== WASHC5 WASH complex subunit 5, Homo sapiens (entries 1 to 244 of 732) ==

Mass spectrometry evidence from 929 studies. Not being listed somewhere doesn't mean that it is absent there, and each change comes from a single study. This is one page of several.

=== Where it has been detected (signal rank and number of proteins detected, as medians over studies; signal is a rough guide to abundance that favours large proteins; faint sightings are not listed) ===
pleura — no. 280 of 5500 (1 study)
NCI-H929 cells — no. 540 of 8500 (1 study)
OECM-1 cells — no. 490 of 6700 (1 study)
HCCLM3 cells — no. 530 of 5800 (1 study)
MRC-5 cells (Homo sapiens with Simian adenovirus Y25 with Severe acute respiratory syndrome coronavirus 2) — no. 550 of 5900 (1 study)
perirhinal cortex — no. 530 of 4900 (1 study)
JJN-3 cells — no. 700 of 8400 (1 study)
osteoblasts — no. 670 of 7100 (1 study)
MEL202 R625G-DEG cells — no. 720 of 7900 (1 study)
HEK293A cells — no. 540 of 4400 (1 study)
patient-derived tumoroids — no. 680 of 6600 (1 study)
fibroblasts (Homo sapiens with Murine respirovirus) — no. 720 of 7300 (1 study)
THP-1 macrophages (Homo sapiens with Vaccinia virus) — no. 730 of 7200 (1 study)
cervical squamous cell carcinoma cells — no. 690 of 6300 (1 study)
TEX cells — no. 720 of 6800 (1 study)
A549-hACE2 cells — no. 720 of 6700 (1 study)
kidney tubular epithelial cells — no. 850 of 9200 (1 study)
endothelial cells — no. 600 of 4300 (1 study)
A549-hACE2 cells (Homo sapiens with Severe acute respiratory syndrome coronavirus 2) — no. 760 of 6700 (1 study)
SK-BR-3 cells — no. 710 of 5600 (1 study)
MCF7 and T47D cells — no. 820 of 7400 (1 study)
fibroblastic foci — no. 520 of 2700 (1 study)
bone marrow stromal stem cells — no. 620 of 3700 (1 study)
valve interstitial cells — no. 940 of 7600 (1 study)
bone marrow mesenchymal stem cells — no. 810 of 5500 (2 studies, 690 to 930)
SK-HEP-1 cells — no. 670 of 3600 (1 study)
mature monocyte-derived dendritic cells (Homo sapiens with human herpesvirus 2) — no. 700 of 3800 (1 study)
A549 cells (Homo sapiens with Simian adenovirus Y25 with Severe acute respiratory syndrome coronavirus 2) — no. 930 of 6400 (1 study)
A-498 cells — no. 1000 of 7400 (1 study)
monocyte-derived mature dendritic cells (Homo sapiens with Human alphaherpesvirus 1) — no. 740 of 3900 (1 study)
D283 Med cells — no. 1200 of 9600 (1 study)
T24 cells — no. 1100 of 7700 (2 studies, 540 to 1600)
kidney tubulointerstitium — no. 1000 of 6800 (1 study)
HFFF-TERT fibroblasts (Homo sapiens with Human betaherpesvirus 5) — no. 1000 of 7000 (2 studies, 800 to 1300)
mature monocyte-derived dendritic cells (Homo sapiens with human herpesvirus 1) — no. 760 of 3800 (1 study)
ovarian clear cell carcinoma cells — no. 970 of 6100 (1 study)
myocardium — no. 970 of 6000 (1 study)
mesangial cells — no. 1000 of 6800 (1 study)
fibroblasts (Homo sapiens with human cytomegalovirus) — no. 1000 of 6600 (1 study)
HFFF-TERT fibroblasts (Homo sapiens with human cytomegalovirus) — no. 960 of 5800 (1 study)
monocyte-derived mature dendritic cells (Homo sapiens with Human alphaherpesvirus 2) — no. 790 of 3900 (1 study)
urothelial cells — no. 1100 of 7500 (1 study)
mature monocyte-derived dendritic cells — no. 800 of 3800 (1 study)
hepatic stellate cells — no. 1100 of 6400 (1 study)
pericytes — no. 1100 of 6500 (1 study)
fibroblasts (Homo sapiens with Human betaherpesvirus 5) — no. 1100 of 6900 (1 study)
urothelial cells (Homo sapiens with BK polyomavirus) — no. 1200 of 7500 (1 study)
giant cell tumor of bone cells — no. 1100 of 7000 (1 study)
GSC456 glioblastoma stem cells — no. 1100 of 7000 (1 study)
TIG-3 cells — no. 1100 of 6700 (1 study)
foreskin fibroblasts — no. 970 of 5100 (2 studies, 700 to 1200)
articular chondrocytes — no. 1200 of 7200 (1 study)
NCI-H1568 cells — no. 1200 of 7200 (1 study)
meibomian gland carcinoma cells — no. 860 of 3800 (1 study)
NALM-6 cells — no. 1300 of 8100 (1 study)
iPSC-derived neural cells — no. 1300 of 8300 (1 study)
neutrophils — no. 810 of 3200 (3 studies, 470 to 1800)
liver sinusoidal endothelial cells — no. 1200 of 6800 (1 study)
SNU-C5 cells (Homo sapiens with Escherichia coli) — no. 1400 of 9100 (1 study)
synovial membrane — no. 1200 of 7000 (1 study)
cancer-associated fibroblasts — no. 1200 of 6700 (2 studies, 800 to 1600)
myospheres — no. 730 of 2500 (1 study)
HFFF2 cells — no. 1200 of 6700 (1 study)
LS1034 cells — no. 1300 of 7900 (1 study)
organotypic epidermis — no. 1200 of 6700 (1 study)
HFFF2 cells (Homo sapiens with Human betaherpesvirus 5) — no. 1200 of 6800 (1 study)
renal proximal tubular epithelial cells (Homo sapiens with BK polyomavirus) — no. 1300 of 7500 (1 study)
renal proximal tubular epithelial cells — no. 1300 of 7500 (1 study)
OCI-Ly1 cells — no. 1400 of 7900 (1 study)
cardiac organoids — no. 1100 of 5000 (2 studies, 780 to 1400)
SaOS-2 cells — no. 1300 of 7000 (1 study)
NCI-H660 cells — no. 1500 of 9500 (1 study)
osteosarcoma cells — no. 1300 of 7100 (1 study)
NB1 cells — no. 1400 of 8300 (2 studies, 830 to 2000)
cancer cell lines — no. 1300 of 6600 (1 study)
SNU-C5 cells — no. 1400 of 8000 (1 study)
A549 cells (Homo sapiens with Influenza B virus) — no. 1200 of 5300 (1 study)
carotid atherosclerotic plaque — no. 1100 of 4400 (1 study)
AML blasts — no. 1200 of 5800 (2 studies, 910 to 1500)
intestinal epithelial cell monolayers — no. 1200 of 5500 (1 study)
BT-549 cells — no. 1300 of 7000 (3 studies, 730 to 2200)
gingival fibroblasts (Homo sapiens with Human alphaherpesvirus 1) — no. 1200 of 5200 (1 study)
Ewing sarcoma xenograft tumors (Homo sapiens with Mus musculus) — no. 1200 of 5600 (1 study)
monocyte-derived mature dendritic cells — no. 1000 of 3900 (1 study)
skeletal muscle myotubes — no. 960 of 3400 (2 studies, 380 to 1500)
MRC-5 cells — no. 1100 of 4700 (2 studies, 500 to 1800)
bone marrow stromal cells — no. 900 of 2800 (2 studies, 640 to 1100)
GP2d cells — no. 1300 of 6200 (1 study)
UPMM3 cells — no. 960 of 3200 (1 study)
UM-UC-3 cells — no. 1100 of 4100 (2 studies, 160 to 2000)
low-grade serous ovarian cancer cells — no. 990 of 3400 (1 study)
MDA-MB-231-LM2 cells — no. 1300 of 5600 (1 study)
iPSC-derived microglia — no. 1200 of 4800 (4 studies, 990 to 1400)
placenta barrier model — no. 1400 of 7000 (1 study)
MOLM-13 cells — no. 1300 of 5800 (3 studies, 770 to 1600)
dermal microvascular endothelial cells — no. 1400 of 6700 (2 studies, 570 to 2200)
nasal mucosa — no. 1100 of 4000 (1 study)
Tig120 fibroblasts — no. 1000 of 3500 (1 study)
HFF-1 cells — no. 1300 of 5400 (3 studies, 430 to 1600)
BJ fibroblasts — no. 880 of 2500 (1 study)
synovial fibroblasts — no. 1400 of 6000 (1 study)
cholangiocytes — no. 1600 of 7500 (1 study)
pericytes (Homo sapiens with Human immunodeficiency virus 1 with Severe acute respiratory syndrome coronavirus 2) — no. 1500 of 6500 (1 study)
U-87 MG cells — no. 1300 of 5200 (4 studies, 850 to 1900)
iPSC-derived astrocytes (Homo sapiens with JC polyomavirus) — no. 1600 of 7600 (1 study)
head and neck squamous cell carcinoma tumor — no. 1700 of 9200 (1 study)
iPSC-derived neuronal cells — no. 1600 of 7600 (1 study)
blood neutrophils — no. 1100 of 3900 (8 studies, middle half 980 to 1400)
HFF-1 cells (Homo sapiens with Human betaherpesvirus 5) — no. 1300 of 5100 (1 study)
UPMM2 cells — no. 1000 of 3000 (1 study)
CA1 region of hippocampus — no. 1300 of 5300 (1 study)
Panc 10.05 cells — no. 1400 of 5500 (1 study)
lentoid bodies — no. 1700 of 8700 (1 study)
glioblastoma tumor — no. 1000 of 3100 (1 study)
KBM-7 cells — no. 1600 of 7500 (1 study)
iPSC-derived endothelial cells — no. 1500 of 6700 (1 study)
LNCaP cells — no. 1500 of 6300 (5 studies, 700 to 3300)
brain organoids (Homo sapiens with Oropouche virus) — no. 1400 of 5200 (1 study)
UPMD2 cells — no. 1100 of 3200 (1 study)
monocytes (Homo sapiens with Zika virus) — no. 1000 of 2800 (1 study)
peripheral blood mononuclear cells — no. 1500 of 6100 (4 studies, 1100 to 3300)
peripheral blood AML blasts — no. 1400 of 5500 (1 study)
peripheral blood leukemia cells — no. 1400 of 5600 (3 studies, 1400 to 1500)
MCF7-TR cells — no. 1100 of 3100 (1 study)
small airway — no. 980 of 2600 (1 study)
SW1990 cells — no. 1600 of 7000 (1 study)
pericytes (Homo sapiens with Severe acute respiratory syndrome coronavirus 2) — no. 1600 of 6500 (1 study)
A549 cells (Homo sapiens with Human adenovirus C serotype 5) — no. 1400 of 5600 (1 study)
HFFF-TERT fibroblasts — no. 1600 of 6900 (2 studies, 910 to 2300)
induced neurons — no. 1700 of 7600 (3 studies, 1200 to 1900)
HUVEC — no. 1600 of 6500 (5 studies, 1000 to 2900)
colorectal cancer organoids — no. 1600 of 6300 (2 studies, 1100 to 2000)
adipose tissue mast cells — no. 1100 of 3000 (1 study)
lung microvascular endothelial cells — no. 1300 of 4600 (1 study)
A673 cells — no. 1500 of 5900 (2 studies, 1400 to 1600)
macrophages — no. 1200 of 3600 (2 studies, 990 to 1400)
SW1710 cells — no. 1000 of 2500 (1 study)
1BR3-hTERT cells — no. 1700 of 7400 (1 study)
cultured cancer cells — no. 1800 of 8300 (1 study)
RC-K8 cells — no. 1800 of 7800 (1 study)
intermediate monocytes — no. 1300 of 4100 (1 study)
A549 cells — no. 1600 of 6400 (25 studies, middle half 1300 to 2400)
COR-L24 cells — no. 1900 of 8500 (1 study)
LGG275 astrocytoma cells — no. 1500 of 5300 (1 study)
MFM223 and MDA-MB-231 cells — no. 1700 of 6900 (1 study)
liver spheroids — no. 1600 of 5900 (1 study)
BJ-5ta cells — no. 1700 of 6400 (1 study)
GAMG cells — no. 1700 of 7000 (2 studies, 1300 to 2100)
HFFF-TERT fibroblasts (Homo sapiens with Vaccinia virus) — no. 1700 of 6900 (2 studies, 1000 to 2500)
B cells — no. 1500 of 4900 (2 studies, 940 to 2000)
enteroids — no. 1700 of 6300 (1 study)
pancreatic tumor — no. 1900 of 8200 (2 studies, 1400 to 2500)
limbal epithelial stem cells — no. 1300 of 4100 (1 study)
cardiac microtissue — no. 1200 of 3300 (1 study)
MV4-11 cells — no. 1700 of 6700 (5 studies, 1400 to 2400)
A2780 cells — no. 1800 of 7600 (2 studies, 750 to 2900)
MUTZ-3 cells — no. 1400 of 4200 (1 study)
ML-2 cells — no. 1600 of 5800 (1 study)
ARPE-19 cells — no. 1700 of 6600 (2 studies, 1100 to 2400)
HPNE cells — no. 1500 of 4900 (1 study)
bone marrow mesenchymal progenitor cells — no. 1300 of 3500 (1 study)
skin fibroblasts — no. 1400 of 4100 (7 studies, 320 to 2400)
PSN1 cells — no. 2000 of 8900 (1 study)
subcutaneous adipose tissue — no. 1400 of 3900 (1 study)
EOL-1 cells — no. 1700 of 5900 (1 study)
white matter — no. 1600 of 5200 (2 studies, 960 to 2200)
SW1463 cells — no. 2000 of 8600 (1 study)
HPAF-II cells — no. 1500 of 4900 (1 study)
HT-1080 cells — no. 2000 of 8200 (3 studies, 1800 to 2700)
skin mast cells — no. 1200 of 2900 (1 study)
dermal lymphatic endothelial cells — no. 1500 of 4600 (1 study)
pancreatic neuroendocrine neoplasm — no. 1900 of 7000 (1 study)
TT cells — no. 2000 of 8100 (1 study)
LNCaP AI cells — no. 1900 of 6700 (1 study)
kidney cortex — no. 1500 of 4600 (2 studies, 990 to 2100)
iPSC-derived macrophages — no. 1500 of 4500 (4 studies, 1200 to 1800)
EA.hy926 cells — no. 2000 of 7900 (2 studies, 1800 to 2200)
KYSE-270 cells — no. 2100 of 8300 (1 study)
tumor pericytes — no. 1700 of 5600 (1 study)
WM239A cells — no. 1900 of 7200 (1 study)
glioblastoma cells — no. 1900 of 7200 (3 studies, 1600 to 2100)
OCI-AML5 cells — no. 1800 of 5900 (1 study)
PC-3 cells — no. 1800 of 6400 (9 studies, middle half 1700 to 2000)
brown adipocytes — no. 1300 of 3100 (1 study)
peripheral blood leukocytes — no. 1500 of 4100 (1 study)
Caco-2 cells (Homo sapiens with Severe acute respiratory syndrome coronavirus 2) — no. 1800 of 6300 (2 studies, 1300 to 2400)
92-1 cells — no. 1300 of 2900 (1 study)
substantia nigra — no. 1700 of 5200 (1 study)
SCC13 cells — no. 1500 of 4400 (1 study)
1321N1 cells — no. 2400 of 11000 (1 study)
retinal pigment epithelium — no. 2000 of 7100 (1 study)
bone marrow plasma cells — no. 1800 of 5900 (1 study)
LS180 cells — no. 2400 of 11000 (1 study)
interventricular septum — no. 1700 of 5400 (1 study)
HT-29 cells — no. 2100 of 8300 (4 studies, 1400 to 2600)
SUM159PT cells — no. 1800 of 5600 (5 studies, 680 to 3100)
ovary — no. 1400 of 3600 (2 studies, 800 to 2000)
cortical organoids — no. 1700 of 4900 (3 studies, 970 to 2100)
heart left ventricle — no. 2000 of 6800 (2 studies, 1800 to 2100)
stem cell-derived cerebral organoids — no. 1800 of 5600 (1 study)
U2OS cells — no. 1900 of 6600 (13 studies, middle half 1800 to 2600)
DU145 cells — no. 1900 of 6200 (2 studies, 830 to 2900)
melanoma — no. 2000 of 7300 (3 studies, 820 to 3200)
fibroblasts — no. 2000 of 6800 (5 studies, 700 to 2400)
CHLA-266 cells — no. 1300 of 2700 (1 study)
chorionic villi — no. 940 of 1500 (1 study)
H4 cells — no. 1700 of 5100 (1 study)
SEM cells — no. 2200 of 8100 (1 study)
ME-1 cells — no. 1800 of 5800 (1 study)
endothelial colony forming cells — no. 2200 of 8300 (1 study)
skin organoid epidermis — no. 2000 of 7100 (1 study)
memory T cells — no. 1800 of 5500 (1 study)
MCF10A cells — no. 1900 of 6300 (7 studies, 810 to 3600)
RS4;11 cells — no. 1900 of 5800 (1 study)
SW620 cells — no. 2000 of 6800 (3 studies, 1400 to 3400)
KM12 cells — no. 2000 of 6700 (1 study)
kidney tubules — no. 1700 of 5000 (1 study)
Ewing sarcoma cells — no. 2100 of 7300 (1 study)
iPSC-derived retinal pigment epithelium — no. 2100 of 7600 (1 study)
induced pluripotent stem cells — no. 2200 of 7700 (14 studies, middle half 1900 to 2500)
brain — no. 1700 of 4900 (4 studies, 1300 to 2500)
Purkinje cells — no. 1400 of 3400 (1 study)
SK-MEL-28 cells — no. 2600 of 11000 (1 study)
iPSC-derived neurons — no. 2000 of 6800 (6 studies, 1400 to 3000)
AsPC-1 cells — no. 1600 of 4000 (3 studies, 1100 to 1600)
tonsil — no. 1800 of 5000 (1 study)
hTERT RPE-1 cells — no. 2100 of 7100 (3 studies, 940 to 2400)
brain microvascular endothelial cells — no. 1700 of 4900 (5 studies, 1700 to 2900)
JeKo-1 cells — no. 1900 of 5500 (1 study)
Calu-3 cells (Homo sapiens with Severe acute respiratory syndrome coronavirus 2) — no. 2200 of 7400 (3 studies, 1300 to 2400)
prostate tumor orthograft (Homo sapiens with Mus musculus) — no. 1400 of 3000 (1 study)
paraganglioma — no. 1500 of 3500 (1 study)
microglia — no. 2200 of 7200 (1 study)
embryonic stem cells — no. 2200 of 7200 (5 studies, 1000 to 3700)
SK-OV-3 cells — no. 1600 of 3900 (2 studies, 1500 to 1600)
iPSC-derived myoblasts — no. 1900 of 5700 (1 study)
A549 cells (Homo sapiens with Severe acute respiratory syndrome coronavirus 2) — no. 1700 of 4500 (3 studies, 1100 to 2600)
A549 cells (Homo sapiens with Influenza A virus) — no. 2200 of 7100 (4 studies, 1300 to 2500)
MNT-1 cells — no. 2000 of 5800 (2 studies, 1500 to 2400)
HPAC cells — no. 2000 of 6100 (1 study)
PNT1A cells — no. 1900 of 5300 (1 study)
embryoid bodies — no. 2200 of 7200 (1 study)
Kasumi-1 cells — no. 1700 of 4500 (3 studies, 1100 to 2000)
RD cells — no. 2300 of 7700 (2 studies, 1700 to 2900)